== WD repeat and coiled-coil-containing protein (WDCP), Homo sapiens ==

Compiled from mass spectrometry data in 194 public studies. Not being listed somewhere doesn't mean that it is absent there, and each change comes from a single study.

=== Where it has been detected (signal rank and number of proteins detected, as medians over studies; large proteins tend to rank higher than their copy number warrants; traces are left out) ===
lymphoma cell lines  no. 150 of 9100 (1 study)
2-cell embryo  no. 1400 of 6100 (1 study)
germinal vesicle oocytes  no. 1600 of 6000 (1 study)
soleus muscle  no. 1900 of 5800 (1 study)
KCNR cells  no. 2600 of 8700 (1 study)
MAST109 cells  no. 2600 of 8700 (1 study)
D283 Med cells  no. 3000 of 9600 (1 study)
embryonic stem cells  no. 3000 of 9300 (2 studies, 2000 to 4100)
IMR-90 cells  no. 2900 of 7500 (1 study)
PSN1 cells  no. 3300 of 8900 (1 study)
NBL-S cells  no. 2200 of 3900 (1 study)
KM12L4a cells  no. 2700 of 5600 (1 study)
Mast97 cells  no. 3500 of 8700 (1 study)
SEM cells  no. 3500 of 8100 (1 study)
RKO cells  no. 3400 of 7300 (3 studies, 3200 to 3700)
Flp-In T-REx 293 cells  no. 3600 of 8300 (1 study)
K562 cells  no. 3500 of 7200 (14 studies, middle half 2900 to 4100)
1321N1 cells  no. 4300 of 11000 (1 study)
VL-17A cells  no. 3300 of 6100 (1 study)
OV81.2 cells  no. 3600 of 7200 (1 study)
HCT116 cells  no. 3900 of 8700 (5 studies, 2600 to 5100)
Ramos cells  no. 3500 of 6700 (2 studies, 2700 to 4200)
U1 cells (Homo sapiens with Human immunodeficiency virus 1)  no. 3400 of 6400 (1 study)
LS180 cells  no. 4400 of 11000 (1 study)
Flp-In 293 cells  no. 3700 of 7700 (1 study)
SH-SY5Y cells  no. 3900 of 8400 (9 studies, middle half 3300 to 4800)
MDA-MB-468 cells  no. 4600 of 11000 (1 study)
HEK293T cells  no. 3800 of 7400 (15 studies, middle half 3500 to 4600)
induced pluripotent stem cells  no. 4000 of 7900 (10 studies, middle half 3500 to 4600)
K029A cells  no. 3700 of 6600 (1 study)
HL-60 cells  no. 3100 of 4800 (2 studies, 2500 to 3800)
U937 cells  no. 3800 of 6800 (2 studies, 3400 to 4100)
embryoid bodies  no. 3900 of 7200 (1 study)
LNCaP cells  no. 4300 of 8800 (1 study)
induced neurons  no. 4200 of 8000 (2 studies, 3100 to 5200)
HEK293 cells  no. 4100 of 7900 (16 studies, middle half 3100 to 4800)
iPSC-derived dopaminergic neurons  no. 4500 of 8800 (1 study)
NALM-6 cells  no. 4300 of 8100 (1 study)
pluripotent stem cells  no. 3600 of 5600 (1 study)
MM.1S cells  no. 4500 of 8300 (1 study)
telencephalic organoids  no. 3800 of 5900 (1 study)
SUM159PT cells  no. 4100 of 6800 (2 studies, 3700 to 4400)
MIA PaCa-2 cells  no. 4200 of 7000 (1 study)
OCI-Ly1 cells  no. 4400 of 7900 (1 study)
RS4;11 cells  no. 3900 of 5800 (1 study)
SaOS-2 cells  no. 4200 of 7000 (1 study)
Jurkat cells  no. 4400 of 7600 (6 studies, 3300 to 5000)
A549 cells (Homo sapiens with Influenza A virus)  no. 4700 of 8600 (1 study)
SW480 cells  no. 4500 of 7900 (3 studies, 4200 to 4700)
A549 cells  no. 4400 of 7400 (8 studies, middle half 3800 to 5000)
PANC-1 cells  no. 4500 of 7800 (3 studies, 1800 to 5000)
kidney tubular epithelial cells  no. 5000 of 9200 (1 study)
NCI-H2030 cells  no. 4600 of 7900 (1 study)
KM12SM cells  no. 4300 of 6700 (1 study)
SK-MEL-147 cells  no. 4700 of 8000 (1 study)
A549 cells (Homo sapiens with Simian adenovirus Y25 with Severe acute respiratory syndrome coronavirus 2)  no. 4200 of 6400 (1 study)
SW620 cells  no. 4300 of 6800 (3 studies, 4200 to 4600)
HAP1 cells  no. 4500 of 7400 (6 studies, 3500 to 5200)
H460 cells  no. 4300 of 6500 (1 study)
OV231 cells  no. 4500 of 7200 (1 study)
SK-N-BE(2) cells  no. 4300 of 6800 (2 studies, 3900 to 4800)
DLD-1 cells  no. 5000 of 8900 (3 studies, 750 to 6400)
Huh7 cells  no. 5400 of 10000 (2 studies, 5100 to 5700)
HMC3 cells  no. 4800 of 8200 (1 study)
MOLM-13 cells  no. 4300 of 6600 (2 studies, 2200 to 6400)
COR-L24 cells  no. 4900 of 8500 (1 study)
HEK293 Flp-In cells  no. 4900 of 8400 (1 study)
MDA-MB-231 cells  no. 5000 of 8500 (4 studies, 3000 to 6000)
LP-1 cells  no. 4900 of 8100 (1 study)
SK-MEL-28 cells  no. 5700 of 11000 (1 study)
SNU-C5 cells (Homo sapiens with Escherichia coli)  no. 5200 of 9100 (1 study)
cultured cancer cells  no. 5000 of 8300 (1 study)
SNU-C5 cells  no. 4900 of 8000 (1 study)
LPS141 cells  no. 5000 of 8200 (1 study)
foreskin fibroblasts  no. 5300 of 9000 (1 study)
pancreatic cancer cells  no. 4700 of 7000 (2 studies, 4100 to 5200)
HT-1080 cells  no. 5200 of 8900 (1 study)
RC-K8 cells  no. 5000 of 7800 (1 study)
HMy2.C1R cells  no. 5000 of 7700 (1 study)
U2OS cells  no. 5100 of 8000 (5 studies, 3500 to 6400)
MV4-11 cells  no. 5000 of 7400 (1 study)
iPSC-derived neural cells  no. 5300 of 8300 (1 study)
iPSC-derived retinal pigment epithelium  no. 5100 of 7600 (1 study)
iPSC-derived neuronal cells  no. 5300 of 7600 (1 study)
cerebral organoids  no. 5300 of 7800 (1 study)
BLM cells  no. 5300 of 7700 (1 study)
HepG2 cells  no. 5500 of 8200 (6 studies, 3500 to 5900)
SK-MEL-2 cells  no. 5500 of 8000 (1 study)
NCI-H660 cells  no. 6000 of 9500 (1 study)
trophectoderm-like cells  no. 5800 of 8600 (1 study)
T-REx-293 cells  no. 6200 of 8900 (1 study)
Merkel cell carcinoma xenograft tumor (Homo sapiens with Mus musculus)  no. 7400 of 11000 (1 study)

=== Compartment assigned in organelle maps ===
cytosol  HEK293 cells, iNeurons
centrosome  HEK293 cells

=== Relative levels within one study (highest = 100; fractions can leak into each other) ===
MDA-MB-157 cells 100, CAL-51 cells 77, HCC1419 cells 70, HCC1143 cells 68, down to T47D cells 55
induced pluripotent stem cells 100, embryoid bodies 81, foreskin fibroblasts 42
embryonic stem cells 100, embryoid bodies 60, foreskin fibroblasts 53
COR-L24 cells 100, KYSE-270 cells 24, SU.86.86 cells 3
K562 cells 100, MOLM-16 cells 34, NOMO-1 cells 34

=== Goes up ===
primary B cells isolated from human peripheral blood and cultured | EBV infection (4 days) vs uninfected | 2x (n=3)
human Calu-3 cells | SARS-CoV-2 infection (24 h) vs mock | 1.3x (n=3)
patient-derived GNS166 glioma stem cells cultured as adherent neural stem cell cultures | 5 µM FRB56 vs untreated | 1.6x (n=4)
human FreeStyle 293-F (HEK293) suspension cells | AAV5 triple transfection (72 h) vs mock transfection | 2.1x (n=3)
human HEK293 wild-type cells | hypoxia (1% O2, 1 week) vs normoxia (21% O2) | 1.8x (n=3)
human induced pluripotent stem cells 201B7 vs human dermal fibroblasts HDF1388 in culture | iPSC 201B7 vs parental dermal fibroblasts | 3.3x (n=3)
human K029A melanoma cells | chronic BRAF-inhibitor resistant vs parental, both DMSO-treated | 1.3x (n=3)
human RPE1 cells arrested in G1 with palbociclib | palbociclib alone (enlarged) vs palbociclib plus Torin1 for 6 days | 1.7x (n=3)

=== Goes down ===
10-week cortical organoids differentiated from human induced pluripotent stem cells vs human induced pluripotent stem cells (UCLiOO017-A-1 line) | cortical organoids (IDMA medium) vs undifferentiated iPSCs | 11x (n=3)
embryoid bodies differentiated from human HS980 embryonic stem cells vs human HS980 embryonic stem cells | embryoid body differentiation vs undifferentiated stem cells | 1.6x (n=3)
human HCC827 lung adenocarcinoma cells | gefitinib-resistant HCC827/GR vs parental HCC827 | 1.6x (n=3)
proliferative early-passage human IMR90 lung fibroblasts | DMAG-17 (3 days) vs untreated | 2.4x (n=3)
induced hepatocytes differentiated from human iPSCs in culture vs human induced pluripotent stem cells | induced hepatocytes vs iPSCs, both control | quantified only in iPSC control (n=5)
H9 human embryonic stem cells differentiating into induced neurons by NGN2 induction | day 2 vs day 0 of neuronal differentiation | 1.4x (n=2)
H9 human embryonic stem cells differentiating into induced neurons by NGN2 induction | day 4 vs day 0 of neuronal differentiation | 1.4x (n=2)
H9 human embryonic stem cells differentiating into induced neurons by NGN2 induction | day 6 vs day 0 of neuronal differentiation | 1.5x (n=2)
H9 human embryonic stem cells differentiating into induced neurons by NGN2 induction | day 8 vs day 0 of neuronal differentiation | 1.4x (n=2); this study has 2 more such comparisons
human iPSC-derived cells carrying doxycycline-inducible NGN2, cultured feeder-free | day 7 of neuronal induction vs undifferentiated iPSCs | 2.1x (n=3)
human iPSC-derived cells carrying doxycycline-inducible NGN2, cultured feeder-free | day 14 of neuronal induction vs undifferentiated iPSCs | 1.7x (n=3)
human induced pluripotent stem cells differentiated into keratinocytes in culture | day 17 of differentiation vs day 0 | 2.9x (n=5)
human KOLF2.1J iPSCs differentiated into neurons in culture | day 3 of neuronal differentiation vs undifferentiated iPSCs | 1.6x (n=5)
human KOLF2.1J iPSCs differentiated into neurons in culture | day 7 of neuronal differentiation vs undifferentiated iPSCs | 3.1x (n=5)
human KOLF2.1J iPSCs differentiated into neurons in culture | day 10 of neuronal differentiation vs undifferentiated iPSCs | 2.5x (n=5)
human KOLF2.1J iPSCs differentiated into neurons in culture | day 14 of neuronal differentiation vs undifferentiated iPSCs | 2.4x (n=5); this study has 2 more such comparisons
human NGN3-inducible iPSC-derived neurons (NGN3m line) differentiated in culture | day 3 vs day 0 of doxycycline-induced NGN3 differentiation | 1.6x (n=3)
human NGN3-inducible iPSC-derived neurons (NGN3m line) differentiated in culture | day 5 vs day 0 of doxycycline-induced NGN3 differentiation | quantified only in Day 0 (n=3)
human Ff-I01 iPSCs differentiated into hepatocyte-like cells in 2D culture | day 4 of differentiation vs day 0 iPSCs | 1.9x (n=2)
human Ff-I01 iPSCs differentiated into hepatocyte-like cells in 2D culture | day 7 of differentiation vs day 0 iPSCs | 3x (n=3)
human Ff-I01 iPSCs differentiated into hepatocyte-like cells in 2D culture | day 9 of differentiation vs day 0 iPSCs | 3.4x (n=3)
human Ff-I01 iPSCs differentiated into hepatocyte-like cells in 2D culture | day 11 of differentiation vs day 0 iPSCs | 3.4x (n=3); this study has 3 more such comparisons
human NB1 neuroblastoma cells | ALKAL2 with lorlatinib vs ALKAL2 alone, 24 h | 1.6x (n=2)
human NCI-H1944 lung adenocarcinoma cells | IFN-γ (48 h) vs no IFN-γ, both with PTP4A1 siRNA | 1.3x (n=3)
human PANC-1 pancreatic cancer cells | RMC-7977 (168 h) vs DMSO | 1.8x (n=3)
human ReNcell neural stem cells differentiated into neurons | day 3 vs day 0 of neuronal induction, 2D culture | 1.9x (n=2)
human ReNcell neural stem cells differentiated into neurons | day 8 vs day 0 of neuronal induction, 2D culture | 1.9x (n=2)
human ReNcell neural stem cells differentiated into neurons | day 18 vs day 0 of neuronal induction, 2D culture | 1.5x (n=2)
in vitro differentiated human SGBS adipocytes | 10 µM TBBPA vs DMSO (8 days) | 1.5x (n=4)
human SH-SY5Y neuroblastoma cells | FT671 vs DMSO, undifferentiated | 2x (n=3)
human SUM159 breast cancer cells | MZ1-resistant vs parental | quantified only in parental (n=4)

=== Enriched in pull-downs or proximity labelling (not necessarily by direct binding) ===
anti-FLAG pull-downs from human 293GP cells | FLAG-RSK3 pull-down vs empty FLAG vector pull-down | quantified only in FLAG-RSK3 (n=3)
streptavidin pull-downs from human cells expressing miniTurbo-OPTN-GFP | biotin labeling vs no biotin, both after bafilomycin A1 pretreatment | 24x (n=4)
streptavidin pull-downs of BioID-labelled proteins from human Flp-In T-REx 293 cells | PIH1D1 BioID vs EGFP BioID, with FBS | 3.6x (n=3)
streptavidin pull-downs of BioID-labelled proteins from human Flp-In T-REx 293 cells | PIH1D1 BioID vs EGFP BioID, starvation | 4x (n=3)
streptavidin pull-downs of BioID-labelled proteins from human Flp-In T-REx 293 cells | RPAP3 BioID vs EGFP BioID, with FBS | 6.7x (n=3)
streptavidin pull-downs of BioID-labelled proteins from human Flp-In T-REx 293 cells | RPAP3 BioID vs EGFP BioID, starvation | 7.7x (n=3)
streptavidin pull-downs of BioID-labelled proteins from human Flp-In T-REx 293 cells | UXT BioID vs EGFP BioID, with FBS | 2.5x (n=3)
anti-FLAG pull-downs from human HCT116 colon cancer cells | FLAG-MAPK1 pull-down vs empty vector pull-down | 7.8x (n=6)
co-immunoprecipitations from human HEK293 cells | PLPBP co-immunoprecipitation vs control IgG | quantified only in PLPBP IP (n=4)
APEX2 proximity-labelling streptavidin pull-downs from human HEK293 Flp-In T-REx cells | APEX2-ULK1 vs APEX2 alone, both with non-targeting siRNA | 4.5x (n=3)
anti-GFP pull-downs from human HEK293 cells | GFP-NRBP1 pull-down vs wild-type cells (no GFP), untreated | 2x (n=5, technical repeats)
streptavidin pull-downs from human HEK293T cells transiently expressing BirA* fusion proteins | BirA*-LSD1 pull-down vs BirA*-NLS | 3.3x (n=3)
streptavidin pull-downs from human HEK293T cells transiently expressing BirA* fusion proteins | BirA*-PHF21A pull-down vs BirA*-NLS | 3.2x (n=3)
anti-GFP pull-downs from human HEK293T cells transiently expressing GFP-fusion proteins | GFP-TRIB3 pull-down vs GFP alone | 18x (n=3)
anti-GFP pull-downs from human HEK293T cells transiently expressing GFP-fusion proteins | GFP-TRIB3 N-terminal deletion pull-down vs GFP alone | 13x (n=3)
anti-GFP pull-downs from human HEK293T cells transiently expressing GFP-fusion proteins | GFP-TRIB3 C-terminal deletion pull-down vs GFP alone | 24x (n=3)
BioID1 streptavidin pull-downs from human HEK293T cells | BioID1-LRRK2 pull-down vs BioID1 tag alone | 5x (n=8)
BioID2 streptavidin pull-downs from human HEK293T cells | BioID2-LRRK2 pull-down vs BioID2 tag alone | 3x (n=9)
anti-HA pull-downs from FBXO31-knockout human HEK293T cells expressing HA-FBXO31(ΔF-box, D334N) vs FBXO31-knockout human HEK293T cells without HA-tagged bait, anti-HA pull-downs | HA-FBXO31(ΔF-box, D334N) pull-down vs no-bait control, untreated cells | quantified only in D334N IP (n=3)
streptavidin pull-downs with biotinylated monobodies from human K562 cell lysate | AS25 monobody pull-down vs HA4 Y87A control monobody pull-down | quantified only in AS25 (n=3)
anti-HA pull-downs from human SK-N-BE2 neuroblastoma cells expressing HA-tagged proteins | HA-NPHP4 wild-type pull-down vs HA-GFP alone | quantified only in NPHP4 WT (n=4)
streptavidin pull-downs from human U2OS cells expressing myc-BirA* constructs | myc-BirA*-TLE3 proximity labelling vs myc-BirA* alone | quantified only in TLE3 bait (n=2)
APEX2 proximity-labelling streptavidin pull-downs from human U2OS Flp-In T-REx cells expressing mitochondria-anchored FRB-FIS1 | APEX2-ULK1 wild type vs APEX2 alone, both tethered to mitochondria | 4.8x (n=3)
APEX2 proximity-labelling streptavidin pull-downs from human U2OS Flp-In T-REx cells expressing mitochondria-anchored FRB-FIS1 | APEX2-ULK1-K46I vs APEX2 alone, both tethered to mitochondria | 3.8x (n=3)
anti-RPA70 immunoprecipitates from FACS-sorted G1-phase human U-2 OS FUCCI cells vs anti-IgG control immunoprecipitates from FACS-sorted G1-phase human U-2 OS FUCCI cells | RPA70 pull-down vs IgG control | quantified only in RPA70 IP (n=4)

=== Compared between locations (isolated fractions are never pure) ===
Homo sapiens CD4+ T cells | nucleus vs cytosol, resting cells | 2.1x lower (n=3)
Homo sapiens CD4+ T cells | membrane/organelle fraction vs cytosol, resting cells | 3.2x lower (n=3)
Homo sapiens | fibroblasts vs iPSCs | 2.4x lower (n=3)
Homo sapiens | foreskin fibroblasts vs H9 embryonic stem cells | 1.6x lower (n=3)
Homo sapiens | foreskin fibroblasts vs HS980 embryonic stem cells | 1.9x lower (n=3)
human neural stem cells | nucleus vs whole cell input | 1.9x lower (n=4)
human neural stem cells | nucleus vs cytosol | 1.9x lower (n=4)

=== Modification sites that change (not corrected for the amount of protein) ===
S299 phosphorylation (Q9H6R7): human ML-1 cells | 10% serum (10 min) vs untreated | 3.1x lower (n=4)
S299 phosphorylation (Q9H6R7): human pancreatic ductal adenocarcinoma cells | copanlisib plus subasumstat (24 h) vs vehicle control (24 h) | 1.7x lower (n=3)
S468 phosphorylation (Q9H6R7): human 5637 bladder cancer cells | hypoxia and glucose deprivation vs normoxia and glucose-replete | 1.7x lower (n=3)
S468 phosphorylation (Q9H6R7): human BL-2 Burkitt lymphoma cells | 30 min anti-IgM stimulation vs unstimulated, both with DMSO solvent | 2.3x higher (n=2)
S468 phosphorylation (Q9H6R7): human cardiac myocytes (HCM) in culture | 10% serum (10 min) vs untreated | 67x lower (n=4)
S468 phosphorylation (Q9H6R7): human NCI-H358 lung cancer cells | MRTX1257 (24 h) vs DMSO | 1.8x lower (n=4)
S468 phosphorylation (Q9H6R7): human Jurkat T cells | activation for 6 h vs unstimulated | 2.1x higher (n=3)
S468 phosphorylation (Q9H6R7): human MIA PaCa-2 pancreatic cancer cells | MRTX1257 (24 h) vs DMSO | 1.5x lower (n=4)
S468 phosphorylation (Q9H6R7): human OVCAR5 ovarian cancer cells | cisplatin for 24 h vs untreated, V5 control cells | 1.8x lower (n=4)
S468 phosphorylation (Q9H6R7): human OVCAR5 ovarian cancer cells | cisplatin for 24 h vs untreated, V5-CT45 cells | 3x lower (n=4)
S468 phosphorylation (Q9H6R7): human SW-480 colorectal adenocarcinoma cells | LB-100 (4 µM, 12 h) vs untreated | 1.6x higher (n=4)
S468 phosphorylation (Q9H6R7): human WM239a melanoma cells stably expressing BRAF V600E | trametinib (1 µM, 2 h) vs DMSO | 2.2x lower (n=4)
S501 phosphorylation (Q9H6R7): human BL-2 Burkitt lymphoma cells | 30 min anti-IgM stimulation vs unstimulated, both with DMSO solvent | 1.4x higher (n=2)
S501 phosphorylation (Q9H6R7): human DLD-1 cells | 10% serum (10 min) vs untreated | 1.7x higher (n=4)
S690 phosphorylation (Q9H6R7): human 59M ovarian cancer cells | CT45 siRNA vs control siRNA, untreated | 2x higher (n=4)
S690 phosphorylation (Q9H6R7): human BL-2 Burkitt lymphoma cells | 30 min anti-IgM stimulation vs unstimulated, both with DMSO solvent | 1.9x higher (n=2)
S690 phosphorylation (Q9H6R7): human DLD-1 cells | 10% serum (10 min) vs untreated | 1.7x higher (n=4)
S690 phosphorylation (Q9H6R7): human NCI-H358 lung cancer cells | MRTX1257 (24 h) vs DMSO | 2.2x lower (n=4)
S690 phosphorylation (Q9H6R7): human NCI-H358 lung cancer cells | MRTX1257 (72 h) vs DMSO | 1.5x lower (n=4)
S690 phosphorylation (Q9H6R7): human pluripotent stem cells differentiating into cerebral organoids | 8 days vs 0 min of differentiation | 1.4x higher (n=4)
S690 phosphorylation (Q9H6R7): human WM239a melanoma cells stably expressing BRAF V600E | trametinib (1 µM, 2 h) vs DMSO | 2.5x lower (n=4)